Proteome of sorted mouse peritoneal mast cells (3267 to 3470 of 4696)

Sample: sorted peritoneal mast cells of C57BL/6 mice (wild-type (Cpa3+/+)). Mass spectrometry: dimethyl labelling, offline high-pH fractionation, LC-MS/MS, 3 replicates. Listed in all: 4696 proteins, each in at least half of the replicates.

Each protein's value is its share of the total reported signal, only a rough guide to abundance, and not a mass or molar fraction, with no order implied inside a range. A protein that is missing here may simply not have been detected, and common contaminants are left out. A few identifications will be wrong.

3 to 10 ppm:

| gene name | protein |
| --- | --- |
| Abcb1b | ATP-dependent translocase ABCB1 |
| Abhd6 | Monoacylglycerol lipase ABHD6 |
| Adnp | Activity-dependent neuroprotector homeobox protein |
| Akap9 | A-kinase anchor protein 9 |
| Alg2 | Alpha-1,3/1,6-mannosyltransferase ALG2 |
| Alg9 | Alpha-1,2-mannosyltransferase ALG9 |
| Anapc1 | Anaphase-promoting complex subunit 1 |
| Arhgef12 | Rho guanine nucleotide exchange factor 12 |
| Arid1b | AT-rich interactive domain-containing protein 1B |
| Arid4a | AT-rich interactive domain-containing protein 4A |
| Arl1 | ADP-ribosylation factor-like protein 1 |
| Arl2 | ADP-ribosylation factor-like protein 2 |
| Arpc1a | Actin-related protein 2/3 complex subunit 1A |
| Atl2 | Atlastin-2 |
| Baz1a | Bromodomain adjacent to zinc finger domain protein 1A |
| Bcs1l | Mitochondrial chaperone BCS1 |
| Blk | Tyrosine-protein kinase Blk |
| Brd8 | Bromodomain-containing protein 8 |
| C5ar1 | C5a anaphylatoxin chemotactic receptor 1 |
| Ca1 | Carbonic anhydrase 1 |
| Casq1 | Calsequestrin-1 |
| Cd244 | Natural killer cell receptor 2B4 |
| Cdc23 | Cell division cycle protein 23 homolog |
| Cdkn1b | Cyclin-dependent kinase inhibitor 1B |
| Chid1 | Chitinase domain-containing protein 1 |
| Chkb | Choline/ethanolamine kinase |
| Chmp2a | Charged multivesicular body protein 2a |
| Clptm1l | Lipid scramblase CLPTM1L |
| Cmc2 | COX assembly mitochondrial protein 2 homolog |
| Coa3 | Cytochrome c oxidase assembly factor 3 homolog, mitochondrial |
| Cog7 | Conserved oligomeric Golgi complex subunit 7 |
| Col4a1 | Collagen alpha-1(IV) chain |
| Cryz | Quinone oxidoreductase |
| Ctdsp1 | Carboxy-terminal domain RNA polymerase II polypeptide A small phosphatase 1 |
| Cyth3 | Cytohesin-3 |
| Dcaf7 | DDB1- and CUL4-associated factor 7 |
| Ddx55 | ATP-dependent RNA helicase DDX55 |
| Dennd4b | DENN domain-containing protein 4B |
| Dnajb12 | DnaJ homolog subfamily B member 12 |
| Dpf2 | Zinc finger protein ubi-d4 |
| Efr3a | Protein EFR3 homolog A |
| Elp2 | Elongator complex protein 2 |
| Emilin1 | EMILIN-1 |
| Enpp5 | Ectonucleotide pyrophosphatase/phosphodiesterase family member 5 |
| Esf1 | ESF1 homolog |
| Etnk1 | Ethanolamine kinase 1 |
| Exog | Nuclease EXOG, mitochondrial |
| Exosc2 | Exosome complex component RRP4 |
| Faim | Fas apoptotic inhibitory molecule 1 |
| Fam136a | Protein FAM136A |
| Fam234a | Protein FAM234A |
| Fbxl22 | F-box and leucine-rich protein 22 |
| Fcer2 | Low affinity immunoglobulin epsilon Fc receptor |
| Ferry3 | FERRY endosomal RAB5 effector complex subunit 3 |
| Fryl | FRY like transcription coactivator |
| Gabarapl2 | Gamma-aminobutyric acid receptor-associated protein-like 2 |
| Gba1 | Lysosomal acid glucosylceramidase |
| Gcc2 | GRIP and coiled-coil domain-containing protein 2 |
| Gid8 | Glucose-induced degradation protein 8 homolog |
| Gigyf2 | GRB10-interacting GYF protein 2 |
| Golm1 | Golgi membrane protein 1 |
| Golph3l | Golgi phosphoprotein 3-like |
| Gpatch8 | G patch domain-containing protein 8 |
| Gramd4 | GRAM domain-containing protein 4 |
| Grcc10 | Protein C10 |
| Gstt2 | Glutathione S-transferase theta-2 |
| Gstt3 | Glutathione S-transferase theta-3 |
| Gtf3c5 | General transcription factor 3C polypeptide 5 |
| Hexim1 | Protein HEXIM1 |
| Hspbp1 | Hsp70-binding protein 1 |
| Iba57 | Iron-sulfur cluster assembly factor IBA57, mitochondrial |
| Ier3ip1 | Immediate early response 3-interacting protein 1 |
| Ifi205b | Interferon-activable protein 205-B |
| Ifi207 | Interferon activated gene 207 |
| IGHE | Immunoglobulin heavy constant epsilon |
| IntS13 | Integrator complex subunit 13 |
| Ipo9 | Importin-9 |
| Irak3 | Interleukin-1 receptor-associated kinase 3 |
| Isg15 | Ubiquitin-like protein ISG15 |
| Itch | E3 ubiquitin-protein ligase Itchy |
| Itga5 | Integrin alpha-5 |
| Kat8 | Histone acetyltransferase KAT8 |
| Kifbp | KIF-binding protein |
| Kmt2d | Histone-lysine N-methyltransferase 2D |
| Krr1 | KRR1 small subunit processome component homolog |
| Ksr1 | Kinase suppressor of Ras 1 |
| Lactb2 | Endoribonuclease LACTB2 |
| Lgmn | Legumain |
| Lnpk | Endoplasmic reticulum junction formation protein lunapark |
| Lrmda | Leucine-rich melanocyte differentiation-associated protein |
| Ly9 | T-lymphocyte surface antigen Ly-9 |
| Maoa | Amine oxidase [flavin-containing] A |
| Map2k4 | Dual specificity mitogen-activated protein kinase kinase 4 |
| Marco | Macrophage receptor MARCO |
| Meaf6 | Chromatin modification-related protein MEAF6 |
| Mef2a | Myocyte-specific enhancer factor 2A |
| Mef2d | Myocyte-specific enhancer factor 2D |
| Mfge8 | Lactadherin |
| Mgst1 | Microsomal glutathione S-transferase 1 |
| Mlph | Melanophilin |
| Mlycd | Malonyl-CoA decarboxylase, mitochondrial |
| Mob2 | MOB kinase activator 2 |
| Morf4l1 | Mortality factor 4-like protein 1 |
| Mrpl11 | Large ribosomal subunit protein uL11m |
| Mrpl37 | Large ribosomal subunit protein mL37 |
| Mrps15 | Small ribosomal subunit protein uS15m |
| Mrps30 | Large ribosomal subunit protein mL65 |
| Msh2 | DNA mismatch repair protein Msh2 |
| Mta1 | Metastasis-associated protein MTA1 |
| Mtmr3 | Phosphatidylinositol-3,5-bisphosphate 3-phosphatase MTMR3 |
| Myo5c | Unconventional myosin-Va |
| Naip2 | Baculoviral IAP repeat-containing protein 1b |
| Nav1 | Neuron navigator 1 |
| Noc2l | Nucleolar complex protein 2 homolog |
| Nufip2 | FMR1-interacting protein NUFIP2 |
| Oas1a | 2'-5'-oligoadenylate synthase 1A |
| Odr4 | Protein odr-4 homolog |
| Paip1 | Polyadenylate-binding protein-interacting protein 1 |
| Pam16 | Mitochondrial import inner membrane translocase subunit TIM16 |
| Pdk3 | [Pyruvate dehydrogenase (acetyl-transferring)] kinase isozyme 3, mitochondrial |
| Peak1 | Inactive tyrosine-protein kinase PEAK1 |
| Pelp1 | Proline-, glutamic acid- and leucine-rich protein 1 |
| Pex16 | Peroxisomal membrane protein PEX16 |
| Piezo1 | Piezo-type mechanosensitive ion channel component 1 |
| Pofut2 | GDP-fucose protein O-fucosyltransferase 2 |
| Polr2j | DNA-directed RNA polymerase II subunit RPB11 |
| Pon2 | Serum paraoxonase/arylesterase 2 |
| Pou2f2/Pou2f3 | POU domain, class 2, transcription factor 2 |
| Ppp1r8 | Nuclear inhibitor of protein phosphatase 1 |
| Ppp2ca | Serine/threonine-protein phosphatase 2A catalytic subunit alpha isoform |
| Ppp2r5c | Serine/threonine-protein phosphatase 2A 56 kDa regulatory subunit gamma isoform |
| Ppp3cb | Serine/threonine-protein phosphatase 2B catalytic subunit beta isoform |
| Prkab1 | 5'-AMP-activated protein kinase subunit beta-1 |
| Prorsd1 | Prolyl-tRNA synthetase associated domain-containing protein 1 |
| Prr14 | Proline-rich protein 14 |
| Psd4 | PH and SEC7 domain-containing protein 4 |
| Ptrh2 | Peptidyl-tRNA hydrolase 2, mitochondrial |
| Q80X32 | UPF0461 protein C5orf24 homolog |
| Qrich1 | Transcriptional regulator QRICH1 |
| Rab24 | Ras-related protein Rab-24 |
| Rbm7 | RNA-binding protein 7 |
| Retn | Resistin |
| Retreg2 | Reticulophagy regulator 2 |
| Rgs19 | Regulator of G-protein signaling 19 |
| Rhot2 | Mitochondrial Rho GTPase 2 |
| Ring1 | E3 ubiquitin-protein ligase RING1 |
| Rnf113a2 | Ring finger protein 113A2 |
| Rpf2 | Ribosome production factor 2 homolog |
| Rps19bp1 | Active regulator of SIRT1 |
| S100a9 | Protein S100-A9 |
| Samd9l | Sterile alpha motif domain-containing protein 9-like |
| Scyl1 | N-terminal kinase-like protein |
| Seh1l | Nucleoporin SEH1 |
| Senp7 | Sentrin-specific protease 7 |
| Setx | Probable helicase senataxin |
| Skic3 | Superkiller complex protein 3 |
| Slc27a4 | Long-chain fatty acid transport protein 4 |
| Slc29a3 | Equilibrative nucleoside transporter 3 |
| Slc6a12 | Sodium- and chloride-dependent betaine transporter |
| Slfn1 | Schlafen family member 1 |
| Smad2 | Mothers against decapentaplegic homolog 2 |
| Smap | Small acidic protein |
| Smc2 | Structural maintenance of chromosomes protein 2 |
| Smc4 | Structural maintenance of chromosomes protein 4 |
| Smc5 | Structural maintenance of chromosomes protein 5 |
| Smyd5 | Protein-lysine N-trimethyltransferase SMYD5 |
| Snx20 | Sorting nexin-20 |
| Sorbs3 | Vinexin |
| Sp140 | Sp140 nuclear body protein |
| Spice1 | Spindle and centriole-associated protein 1 |
| Syne1 | Nesprin-1 |
| Tbc1d17 | TBC1 domain family member 17 |
| Terf2 | Telomeric repeat-binding factor 2 |
| Tgfb2 | Transforming growth factor beta-2 proprotein |
| Tiam1 | Rho guanine nucleotide exchange factor TIAM1 |
| Tmsb15b1 | Thymosin beta |
| Tnfaip8l2 | Tumor necrosis factor alpha-induced protein 8-like protein 2 |
| Tnip1 | TNFAIP3-interacting protein 1 |
| Tnnc2 | Troponin C, skeletal muscle |
| Tppp | Tubulin polymerization-promoting protein |
| Tradd | Tumor necrosis factor receptor type 1-associated DEATH domain protein |
| Tram1 | Translocating chain-associated membrane protein 1 |
| Trappc11 | Trafficking protein particle complex subunit 11 |
| Trappc2l | Trafficking protein particle complex subunit 2-like protein |
| Trappc3 | Trafficking protein particle complex subunit 3 |
| Trip4 | Activating signal cointegrator 1 |
| Trp53i11 | Tumor protein p53-inducible protein 11 |
| Tspan14 | Tetraspanin-14 |
| Ttc1 | Tetratricopeptide repeat protein 1 |
| Tyk2 | Non-receptor tyrosine-protein kinase TYK2 |
| Ube2r2 | Ubiquitin-conjugating enzyme E2 R2 |
| Uckl1 | Uridine-cytidine kinase-like 1 |
| Utp20 | Small subunit processome component 20 homolog |
| Vcpip1 | Deubiquitinating protein VCPIP1 |
| Vps13a | Intermembrane lipid transfer protein VPS13A |
| Vps37b | Vacuolar protein sorting-associated protein 37B |
| Vps39 | Vam6/Vps39-like protein |
| Vti1a | Vesicle transport through interaction with t-SNAREs homolog 1A |
| Wdr3 | WD repeat-containing protein 3 |
| Wdr43 | WD repeat-containing protein 43 |
| Wdr77 | Methylosome protein WDR77 |
| Wdr81 | WD repeat-containing protein 81 |
| Zc3h6 | Zinc finger CCCH domain-containing protein 6 |
| Zc3h7a | Zinc finger CCCH type containing 7 A |